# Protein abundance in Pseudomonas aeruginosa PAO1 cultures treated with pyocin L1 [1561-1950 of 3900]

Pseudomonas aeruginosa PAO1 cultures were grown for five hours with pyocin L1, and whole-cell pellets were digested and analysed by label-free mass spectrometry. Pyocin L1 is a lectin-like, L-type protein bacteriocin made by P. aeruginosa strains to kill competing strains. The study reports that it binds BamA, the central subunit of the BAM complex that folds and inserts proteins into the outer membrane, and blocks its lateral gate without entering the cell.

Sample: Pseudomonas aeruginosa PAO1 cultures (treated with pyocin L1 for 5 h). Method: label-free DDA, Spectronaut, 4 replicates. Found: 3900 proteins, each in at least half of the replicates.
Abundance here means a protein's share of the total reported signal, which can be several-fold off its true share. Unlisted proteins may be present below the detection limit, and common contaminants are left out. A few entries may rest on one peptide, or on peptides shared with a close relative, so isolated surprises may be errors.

PA1140 Cupin type-2 domain-containing protein | 86 ppm
PA0225 Probable transcriptional regulator | 86 ppm
PA3727 phospholipase D | 86 ppm
mltF Membrane-bound lytic murein transglycosylase F | 86 ppm
PA5508 Probable glutamine synthetase | 86 ppm
speD S-adenosylmethionine decarboxylase proenzyme | 86 ppm
trpB Tryptophan synthase beta chain | 86 ppm
PA4535 DUF1780 domain-containing protein | 86 ppm
PA0563 DUF805 domain-containing protein | 86 ppm
PA2793 Lipoprotein | 86 ppm
PA3255 Phosphoserine phosphatase | 86 ppm
pslF PslF | 86 ppm
PA3726 YaeQ family protein | 86 ppm
xqhA Secretion protein XqhA | 85 ppm
moeB Molybdopterin biosynthesis MoeB protein | 85 ppm
PA5364 Probable two-component response regulator | 85 ppm
PA3347 STAS domain-containing protein | 85 ppm
rsmA Ribosomal RNA small subunit methyltransferase A | 85 ppm
ubiJ Ubiquinone biosynthesis accessory factor UbiJ | 85 ppm
PA3758 Probable N-acetylglucosamine-6-phosphate deacetylase | 85 ppm
PA5309 Probable oxidoreductase | 85 ppm
calB Probable coniferyl aldehyde dehydrogenase | 85 ppm
PA1810 Probable binding protein component of ABC transporter | 85 ppm
PA5229 EVE domain-containing protein | 85 ppm
PA0250 CBS domain-containing protein | 85 ppm
PA3920 Probable metal transporting P-type ATPase | 85 ppm
sdaA L-serine dehydratase | 85 ppm
nuoA2 NADH-quinone oxidoreductase subunit A 2 | 84 ppm
PA2604 Uncharacterized protein PA2604 | 84 ppm
PA1760 Probable transcriptional regulator | 84 ppm
aroQ1 3-dehydroquinate dehydratase 1 | 84 ppm
PA0066 Gamma carbonic anhydrase family protein | 84 ppm
coaX Type III pantothenate kinase | 84 ppm
leuC 3-isopropylmalate dehydratase large subunit | 84 ppm
pslC dTDP-Rha:alpha-D-Gal-diphosphoundecaprenol alpha-1,3-rhamnosyltransferase | 83 ppm
PA3267 Phospholipid/glycerol acyltransferase domain-containing protein | 83 ppm
PA5545 C4-dicarboxylate ABC transporter | 83 ppm
PA4112 histidine kinase | 83 ppm
rlmL Ribosomal RNA large subunit methyltransferase K/L | 83 ppm
cysH Adenosine 5'-phosphosulfate reductase | 83 ppm
metN2 Methionine import ATP-binding protein MetN 2 | 83 ppm
PA5148 Probable Fe(2+)-trafficking protein | 83 ppm
ansA L-asparaginase I | 83 ppm
PA4360 Chromosome segregation ATPase | 83 ppm
PA4321 DUF4350 domain-containing protein | 82 ppm
pilU Type IV pilus ATPase PilU | 82 ppm
PA3341 Probable transcriptional regulator | 82 ppm
PA1669 Type VI secretion system membrane subunit TssM | 82 ppm
xcpS Type II secretion system protein F | 82 ppm
PA1896 Uncharacterized protein | 82 ppm
PA5542 Beta-lactamase-related domain-containing protein | 82 ppm
np20 Transcriptional regulator np20 | 82 ppm
PA0935 NTP pyrophosphohydrolase MazG-like domain-containing protein | 82 ppm
wspR diguanylate cyclase | 82 ppm
PA1749 N-acetyltransferase domain-containing protein | 82 ppm
ubiC Probable chorismate pyruvate-lyase | 82 ppm
PA2730 HrgA protein | 82 ppm
mnmG tRNA uridine 5-carboxymethylaminomethyl modification enzyme MnmG | 82 ppm
htpX Protease HtpX | 82 ppm
PA4699 Uncharacterized protein | 82 ppm
ispD 2-C-methyl-D-erythritol 4-phosphate cytidylyltransferase | 82 ppm
PA2971 Large ribosomal RNA subunit accumulation protein YceD | 82 ppm
PA1840 DUF1883 domain-containing protein | 81 ppm
rsfS Ribosomal silencing factor RsfS | 81 ppm
lpxO2 Lipopolysaccharide biosynthetic protein LpxO2 | 81 ppm
srkA Stress response kinase A | 81 ppm
PA0319 DNA-binding protein | 81 ppm
tssA1 Type VI secretion system component TssA1 | 81 ppm
mcpA Methyl-accepting chemotaxis protein McpA | 80 ppm
PA0622 Probable bacteriophage protein | 80 ppm
desT DesT | 80 ppm
fliM Flagellar motor switch protein FliM | 80 ppm
ftsX Cell division protein FtsX | 80 ppm
PA0167 Probable transcriptional regulator | 80 ppm
PA3046 DUF469 domain-containing protein | 79 ppm
PA5002 Uncharacterized protein | 79 ppm
PA2610 GST C-terminal domain-containing protein | 79 ppm
PA1890 Probable glutathione S-transferase | 79 ppm
PA0487 Probable molybdenum transport regulator | 79 ppm
PA1377 N-acetyltransferase domain-containing protein | 79 ppm
gmd GDP-mannose 4,6-dehydratase | 79 ppm
PA3881 Multidrug transporter | 79 ppm
cafA Ribonuclease G | 79 ppm
PA5459 Methyltransferase type 11 domain-containing protein | 79 ppm
argF Ornithine carbamoyltransferase, anabolic | 79 ppm
PA5022 Mechanosensitive channel MscK | 78 ppm
PA3047 Probable D-alanyl-D-alanine carboxypeptidase | 78 ppm
PA0177 Probable purine-binding chemotaxis protein | 78 ppm
PA2631 Probable acetyl transferase | 78 ppm
dsbA Thiol:disulfide interchange protein DsbA | 78 ppm
tpm Thiopurine S-methyltransferase | 78 ppm
PA3130 Acyl-CoA thioesterase | 78 ppm
PA0494 Probable acyl-CoA carboxylase subunit | 78 ppm
rlmJ Ribosomal RNA large subunit methyltransferase J | 78 ppm
PA4520 Probable chemotaxis transducer | 77 ppm
fabF2 3-oxoacyl-[acyl-carrier-protein] synthase 2 | 77 ppm
trmD tRNA (guanine-N(1)-)-methyltransferase | 77 ppm
PA5001 Glycosyltransferase | 77 ppm
PA3538 Probable ATP-binding component of ABC transporter | 77 ppm
PA2229 MOSC domain-containing protein | 77 ppm
PA3052 Uncharacterized protein | 77 ppm
wspA Probable chemotaxis transducer | 77 ppm
PA3797 CN hydrolase domain-containing protein | 77 ppm
fleR Response regulator protein FleR | 77 ppm
PA4133 cytochrome-c oxidase | 77 ppm
PA5330 DUF4124 domain-containing protein | 77 ppm
PA4348 Metallo-beta-lactamase domain-containing protein | 77 ppm
PA3020 Probable soluble lytic transglycosylase | 77 ppm
kynB Kynurenine formamidase | 76 ppm
PA3238 Uncharacterized protein | 76 ppm
PA4875 MOSC domain-containing protein | 76 ppm
narX Sensor protein | 76 ppm
pcm Protein-L-isoaspartate O-methyltransferase | 76 ppm
glgA Glycogen synthase | 76 ppm
PA4399 Corrinoid adenosyltransferase | 76 ppm
PA3026 FAD-binding PCMH-type domain-containing protein | 76 ppm
PA2720 Uncharacterized protein | 76 ppm
PA2463 POTRA domain-containing protein | 76 ppm
PA2299 Probable transcriptional regulator | 76 ppm
PA5440 Probable peptidase | 76 ppm
PA2453 Lipoprotein YgdI/YgdR-like SH3-like domain-containing protein | 75 ppm
PA1218 Phytanoyl-CoA dioxygenase family protein | 75 ppm
PA4349 Acyl-CoA dehydrogenase | 75 ppm
PA4452 STAS domain-containing protein | 75 ppm
cmoB tRNA U34 carboxymethyltransferase | 75 ppm
cpg2 Carboxypeptidase G2 | 75 ppm
smpB SsrA-binding protein | 75 ppm
cyaB CyaB | 75 ppm
PA1766 ATP-grasp domain-containing protein | 75 ppm
PA2114 Probable major facilitator superfamily (MFS) transporter | 74 ppm
PA3173 Probable short-chain dehydrogenase | 74 ppm
rlmM Ribosomal RNA large subunit methyltransferase M | 74 ppm
PA1791 Band 7 domain-containing protein | 74 ppm
PA4923 Cytokinin riboside 5'-monophosphate phosphoribohydrolase | 74 ppm
aceK Isocitrate dehydrogenase kinase/phosphatase | 74 ppm
PA1939 Uncharacterized protein | 74 ppm
PA2223 Pesticin C-terminal domain-containing protein | 74 ppm
nudJ Phosphatase NudJ | 74 ppm
PA3297 Probable ATP-dependent helicase | 74 ppm
PA5281 Probable hydrolase | 74 ppm
PA5221 Probable FAD-dependent monooxygenase | 74 ppm
proC Pyrroline-5-carboxylate reductase | 74 ppm
PA1429 Probable cation-transporting P-type ATPase | 73 ppm
PA4200 Metallo-beta-lactamase domain-containing protein | 73 ppm
mexG DoxX family protein | 73 ppm
PA1215 AMP-dependent synthetase/ligase domain-containing protein | 73 ppm
cca Multifunctional CCA protein | 73 ppm
PA5115 Methyltransferase domain-containing protein | 73 ppm
nudC NAD-capped RNA hydrolase NudC | 73 ppm
PA3699 Probable transcriptional regulator | 73 ppm
glpQ glycerophosphodiester phosphodiesterase | 73 ppm
PA2204 Probable binding protein component of ABC transporter | 73 ppm
mnmE tRNA modification GTPase MnmE | 73 ppm
PA3427 Probable short-chain dehydrogenase | 73 ppm
PA3533 Glutaredoxin | 73 ppm
PA1112 Glucose/Sorbosone dehydrogenase domain-containing protein | 72 ppm
PA4631 NAD-dependent epimerase/dehydratase domain-containing protein | 72 ppm
hutI Imidazolonepropionase | 72 ppm
PA3685 tRNA threonylcarbamoyladenosine biosynthesis protein TsaB | 72 ppm
rimM Ribosome maturation factor RimM | 72 ppm
PA2699 Amidohydrolase 3 domain-containing protein | 72 ppm
PA1888 Alpha/beta hydrolase | 72 ppm
PA4320 Protein-glutamine gamma-glutamyltransferase-like C-terminal domain-containing protein | 72 ppm
rsmG Ribosomal RNA small subunit methyltransferase G | 72 ppm
cbpA cAMP-binding protein A | 72 ppm
pprB Two-component response regulator PprB | 72 ppm
rsgA Small ribosomal subunit biogenesis GTPase RsgA | 71 ppm
soxA Sarcosine oxidase alpha subunit | 71 ppm
PA1222 Membrane-bound lytic murein transglycosylase A | 71 ppm
PA0863 Probable oxidoreductase | 71 ppm
orn Oligoribonuclease | 71 ppm
tatA Sec-independent protein translocase protein TatA | 71 ppm
atuD Citronellyl-CoA dehydrogenase involved in catabolism of citronellol | 71 ppm
PA5120 Secreted protein | 71 ppm
PA5109 DUF924 domain-containing protein | 71 ppm
gloA1 Lactoylglutathione lyase | 71 ppm
pstB Phosphate import ATP-binding protein PstB | 71 ppm
PA1964 Probable ATP-binding component of ABC transporter | 71 ppm
PA4430 Cytochrome b | 70 ppm
PA3998 UPF0250 protein PA3998 | 70 ppm
PA2592 Putrescine/agmatine-binding protein | 70 ppm
PA3038 Probable porin | 70 ppm
thiC Phosphomethylpyrimidine synthase | 70 ppm
PA2812 Probable ATP-binding component of ABC transporter | 70 ppm
gbcA Glycine betaine monooxygenase oxygenase subunit | 70 ppm
PA3226 Probable hydrolase | 70 ppm
mtnA Methylthioribose-1-phosphate isomerase | 70 ppm
PA5346 HDOD domain-containing protein | 70 ppm
rsmI Ribosomal RNA small subunit methyltransferase I | 70 ppm
PA0861 EAL domain-containing protein | 69 ppm
hutF Formimidoylglutamate deiminase | 69 ppm
PA4948 tRNA threonylcarbamoyladenosine biosynthesis protein TsaE | 69 ppm
lasA Protease LasA | 69 ppm
PA3760 phosphoenolpyruvate--protein phosphotransferase | 69 ppm
PA3289 3-isopropylmalate dehydratase | 69 ppm
PA3828 Lipopolysaccharide export system permease protein LptF | 69 ppm
PA1892 N-acetyltransferase domain-containing protein | 69 ppm
PA5133 Peptidase M23 domain-containing protein | 69 ppm
PA3995 Probable transcriptional regulator | 69 ppm
PA3200 Polymerase/histidinol phosphatase N-terminal domain-containing protein | 69 ppm
PA1831 Histidine phosphatase family protein | 69 ppm
selA L-seryl-tRNA(Sec) selenium transferase | 69 ppm
migA Alpha-1,6-rhamnosyltransferase MigA | 69 ppm
trmL tRNA (cytidine(34)-2'-O)-methyltransferase | 69 ppm
wbpL Glycosyltransferase WbpL | 69 ppm
PA2528 Probable Resistance-Nodulation-Cell Division (RND) efflux membrane fusion protein | 68 ppm
PA3882 Methyltransferase type 11 domain-containing protein | 68 ppm
PA2363 Type VI secretion system baseplate subunit TssK | 68 ppm
PA5472 Amino acid abc transporter substrate-binding paat family protein | 68 ppm
PA5188 Probable 3-hydroxyacyl-CoA dehydrogenase | 68 ppm
ribC Riboflavin synthase | 68 ppm
PA1914 DUF2599 domain-containing protein | 68 ppm
lipB Octanoyltransferase | 68 ppm
pilB Type IV pilus assembly ATPase PilB | 68 ppm
PA4766 UPF0125 protein PA4766 | 68 ppm
PA5008 Heptose kinase | 67 ppm
PA0625 Phage tail tape measure protein | 67 ppm
PA4684 DUF3375 domain-containing protein | 67 ppm
tse5 Toxin protein Tse5 | 67 ppm
pqqB Coenzyme PQQ synthesis protein B | 67 ppm
PA4392 Methylated-DNA-[protein]-cysteine S-methyltransferase DNA binding domain-containing protein | 67 ppm
PA3539 UPF0246 protein PA3539 | 67 ppm
PA5138 Solute-binding protein family 3/N-terminal domain-containing protein | 67 ppm
lhpD Delta(1)-pyrroline-2-carboxylate/Delta(1)-piperideine-2-carboxylate reductase | 67 ppm
rluD Ribosomal large subunit pseudouridine synthase D | 67 ppm
PA4564 CreA protein | 67 ppm
PA4010 Putative 3-methyladenine DNA glycosylase | 67 ppm
ureC Urease subunit alpha | 67 ppm
PA2260 AP endonuclease | 66 ppm
moaC Cyclic pyranopterin monophosphate synthase | 66 ppm
amiE Aliphatic amidase | 66 ppm
rnpA Ribonuclease P protein component | 66 ppm
PA2146 Putative virulence-regulating protein PA2146 | 66 ppm
PA5412 Ferredoxin | 66 ppm
PA0345 DUF2868 domain-containing protein | 66 ppm
PA3789 PepSY domain-containing protein | 66 ppm
PA1673 Bacteriohemerythrin | 66 ppm
PA0507 Probable acyl-CoA dehydrogenase | 66 ppm
PA2727 Protein kinase domain-containing protein | 66 ppm
phoQ Two-component sensor PhoQ | 66 ppm
PA0950 Arsenate reductase | 66 ppm
PA1736 Probable acyl-CoA thiolase | 66 ppm
PA1616 Phosphohistidine phosphatase SixA | 66 ppm
PA2683 Probable serine/threonine dehydratase, degradative | 66 ppm
pvdJ PvdJ | 65 ppm
tonB3 TonB3 | 65 ppm
PA4793 DUF4136 domain-containing protein | 65 ppm
PA0159 Probable transcriptional regulator | 65 ppm
tsaC Threonylcarbamoyl-AMP synthase | 65 ppm
PA5518 Probable potassium efflux transporter | 65 ppm
PA0478 Probable N-acetyltransferase | 65 ppm
PA4621 Probable oxidoreductase | 65 ppm
PA1509 Tle cognate immunity protein 4 C-terminal domain-containing protein | 65 ppm
PA2271 Acetyltransferase PA2271 | 65 ppm
msrB Peptide methionine sulfoxide reductase MsrB | 65 ppm
PA1809 Probable permease of ABC transporter | 65 ppm
PA0602 Probable binding protein component of ABC transporter | 64 ppm
hutH Histidine ammonia-lyase | 64 ppm
PA2550 Probable acyl-CoA dehydrogenase | 64 ppm
dnaQ DNA polymerase III subunit epsilon | 64 ppm
PA3672 Probable ATP-binding component of ABC transporter | 64 ppm
ribA GTP cyclohydrolase-2 | 64 ppm
glcF Glycolate oxidase iron-sulfur subunit | 64 ppm
PA1015 Probable transcriptional regulator | 64 ppm
PA0178 Chemotaxis protein CheA | 64 ppm
PA3470 Nudix hydrolase domain-containing protein | 64 ppm
PA4778 Uncharacterized HTH-type transcriptional regulator PA4778 | 64 ppm
dgt2 Deoxyguanosinetriphosphate triphosphohydrolase-like protein | 64 ppm
PA3075 Protein BatD | 64 ppm
PA0533 Probable transcriptional regulator | 64 ppm
atuH Very-long chain acyl-CoA synthetase | 63 ppm
phnC1 Phosphonates import ATP-binding protein PhnC 1 | 63 ppm
hemE Uroporphyrinogen decarboxylase | 63 ppm
PA4604 CobW C-terminal domain-containing protein | 63 ppm
PA4792 GP-PDE domain-containing protein | 63 ppm
treA Periplasmic trehalase | 63 ppm
PA4916 Nudix hydrolase domain-containing protein | 63 ppm
PA3469 Bacterial bifunctional deaminase-reductase C-terminal domain-containing protein | 63 ppm
PA1825 Transmembrane protein | 63 ppm
PA1214 asparagine synthase (glutamine-hydrolyzing) | 63 ppm
csd Probable cysteine desulfurase | 63 ppm
PA1926 YcaO domain-containing protein | 63 ppm
fptA Fe(3+)-pyochelin receptor | 63 ppm
PA3739 Probable sodium/hydrogen antiporter | 63 ppm
PA2559 DUF4946 domain-containing protein | 63 ppm
PA4026 Probable acetyltransferase | 63 ppm
bfrB Bacterioferritin BfrB | 63 ppm
PA1217 2-isopropylmalate synthase | 63 ppm
PA4162 Probable short-chain dehydrogenase | 63 ppm
fruA protein-N(pi)-phosphohistidine--D-fructose phosphotransferase | 63 ppm
wbpJ Probable glycosyl transferase WbpJ | 62 ppm
PA4361 Probable oxidoreductase | 62 ppm
retS histidine kinase | 62 ppm
glpF Glycerol uptake facilitator protein | 62 ppm
PA2366 Uricase PuuD | 62 ppm
PA2728 Uncharacterized protein | 62 ppm
nuoH NADH-quinone oxidoreductase subunit H | 62 ppm
PA2875 AAA family ATPase | 62 ppm
PA3733 CoA transferase | 62 ppm
PA1137 Probable oxidoreductase | 62 ppm
PA3754 Nudix hydrolase domain-containing protein | 61 ppm
PA4157 Probable transcriptional regulator | 61 ppm
dsbD1 Thiol:disulfide interchange protein DsbD 1 | 61 ppm
PA1640 PNPLA domain-containing protein | 61 ppm
PA5006 Serine/threonine protein kinase | 61 ppm
PA2959 Uncharacterized protein | 61 ppm
fpvR FpvR | 61 ppm
lptA 1-acyl-sn-glycerol-3-phosphate acyltransferase | 61 ppm
PA0820 HNH domain-containing protein | 61 ppm
PA4918 nicotinamidase | 61 ppm
lpxL Lipid A biosynthesis acyltransferase | 61 ppm
PA5498 High-affinity zinc uptake system protein ZnuA | 61 ppm
xcpT Type II secretion system core protein G | 61 ppm
PA2541 Probable CDP-alcohol phosphatidyltransferase | 61 ppm
PA5502 Lipoprotein | 61 ppm
amgS histidine kinase | 61 ppm
PA5135 Divergent polysaccharide deacetylase family protein | 61 ppm
recG ATP-dependent DNA helicase RecG | 61 ppm
PA4993 Metal ABC transporter ATPase | 61 ppm
pys2 Pyocin-S2 | 61 ppm
PA3580 Cys-tRNA(Pro)/Cys-tRNA(Cys) deacylase | 61 ppm
PA2535 Probable oxidoreductase | 60 ppm
PA4517 Phosphoethanolamine transferase CptA | 60 ppm
PA3923 DUF1302 domain-containing protein | 60 ppm
PA4679 Protein TonB | 60 ppm
PA4059 Methyltransferase | 60 ppm
fimU Type II secretion system protein H | 60 ppm
PA2705 VWA domain-containing protein | 60 ppm
aguB N-carbamoylputrescine amidohydrolase | 60 ppm
rbsA Ribose transport protein RbsA | 60 ppm
PA4345 Lipid/polyisoprenoid-binding YceI-like domain-containing protein | 60 ppm
PA2679 Methyltransferase type 11 domain-containing protein | 60 ppm
acpP1 Acyl carrier protein 1 | 59 ppm
PA2695 DUF1615 domain-containing protein | 59 ppm
PA1287 Glutathione peroxidase | 59 ppm
gcvP2 Glycine dehydrogenase (decarboxylating) 2 | 59 ppm
trpD Anthranilate phosphoribosyltransferase | 59 ppm
fruK Phosphofructokinase | 59 ppm
waaG UDP-glucose:(Heptosyl) LPS alpha 1,3-glucosyltransferase WaaG | 59 ppm
hcnA Hydrogen cyanide synthase subunit HcnA | 59 ppm
dsbG Thiol:disulfide interchange protein DsbG | 59 ppm
motA Chemotaxis protein MotA | 58 ppm
folA Dihydrofolate reductase | 58 ppm
recC RecBCD enzyme subunit RecC | 58 ppm
PA2158 Probable alcohol dehydrogenase (Zn-dependent) | 58 ppm
PA4955 HDOD domain-containing protein | 58 ppm
PA0741 NAD(P)-binding domain-containing protein | 58 ppm
soxR Redox-sensitive transcriptional activator SoxR | 58 ppm
PA0736 DUF2157 domain-containing protein | 58 ppm
arnC Undecaprenyl-phosphate 4-deoxy-4-formamido-L-arabinose transferase | 58 ppm
PA2820 Uncharacterized protein | 58 ppm
PA2266 Probable cytochrome c | 58 ppm
hslV ATP-dependent protease subunit HslV | 58 ppm
PA0468 Virginiamycin B lyase | 58 ppm
PA3310 Phosphoethanolamine--lipid A transferase | 58 ppm
dtd D-aminoacyl-tRNA deacylase | 58 ppm
recN DNA repair protein RecN | 58 ppm
PA4398 histidine kinase | 58 ppm
PA3677 Probable Resistance-Nodulation-Cell Division (RND) efflux membrane fusion protein | 58 ppm
rlmN Dual-specificity RNA methyltransferase RlmN | 58 ppm
PA0547 Probable transcriptional regulator | 58 ppm
dapE Succinyl-diaminopimelate desuccinylase | 58 ppm
PA4311 Glycosyltransferase subfamily 4-like N-terminal domain-containing protein | 58 ppm
PA1442 Flagellar protein FliL | 58 ppm
PA2572 Probable two-component response regulator | 58 ppm
ruvB Holliday junction branch migration complex subunit RuvB | 58 ppm
PA1327 Serine protease | 57 ppm
PA2797 STAS domain-containing protein | 57 ppm
PA3185 Putative glucose-6-phosphate 1-epimerase | 57 ppm
PA4374 Probable Resistance-Nodulation-Cell Division (RND) efflux membrane fusion protein | 57 ppm
PA5455 Glycosyltransferase | 57 ppm
bioB Biotin synthase | 57 ppm
pstC Membrane protein component of ABC phosphate transporter | 57 ppm
mreC Cell shape-determining protein MreC | 57 ppm
PA1240 Probable enoyl-CoA hydratase/isomerase | 57 ppm
PA3944 Acetyltransferase PA3944 | 57 ppm
PA4656 TIGR01777 family protein | 57 ppm
bfmR BfmR | 56 ppm
recD RecBCD enzyme subunit RecD | 56 ppm
nadB L-aspartate oxidase | 56 ppm
PA4100 Probable dehydrogenase | 56 ppm
PA3676 Probable Resistance-Nodulation-Cell Division (RND) efflux transporter | 56 ppm
PA3259 Sel1 repeat family protein | 56 ppm
PA3056 HTH cro/C1-type domain-containing protein | 56 ppm
PA1649 Probable short-chain dehydrogenase | 56 ppm
PA2949 Probable lipase | 56 ppm
dxr 1-deoxy-D-xylulose 5-phosphate reductoisomerase | 56 ppm
gacS histidine kinase | 56 ppm
thiI tRNA sulfurtransferase | 56 ppm
motC MotC | 56 ppm